Arabidopsis thaliana Tetratricopeptide SHNi-TPR domain-containing protein (At4g37210) [AT4G37210]

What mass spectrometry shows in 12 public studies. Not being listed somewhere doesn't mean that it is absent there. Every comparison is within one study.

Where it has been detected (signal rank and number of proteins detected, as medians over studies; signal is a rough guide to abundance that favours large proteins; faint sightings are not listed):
• whole plant  #2000 of 4800 (2 studies, 1600 to 2500)
• leaf epidermis  #2200 of 3700 (1 study)
• seedling  #2600 of 4700 (5 studies, 2300 to 3000)
• root  #3400 of 7600 (3 studies, 1600 to 3600)

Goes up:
• whole seedlings of Arabidopsis thaliana Col-0 grown 3 days in the dark | 72 h white light vs 0 h (etiolated) | 1.5× (n=3)

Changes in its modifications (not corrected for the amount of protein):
• S202 phosphorylation (AT4G37210): Arabidopsis thaliana suspension cell cultures | phosphate vs phosphate-starved | quantified only in starved (n=4)
• S415 and/or S416 phosphorylation (AT4G37210): Arabidopsis thaliana suspension cell cultures | phosphate vs phosphate-starved | 16× higher (n=4)
• S415 and/or S416 phosphorylation (AT4G37210): Arabidopsis thaliana suspension cell cultures | phosphite vs phosphate-starved | 7.3× higher (n=3)
• S491 phosphorylation (AT4G37210): Arabidopsis thaliana suspension cell cultures | phosphate vs phosphate-starved | 11× higher (n=4)
• S492 phosphorylation (AT4G37210): Arabidopsis thaliana suspension cell cultures | phosphate vs phosphate-starved | 12× higher (n=4)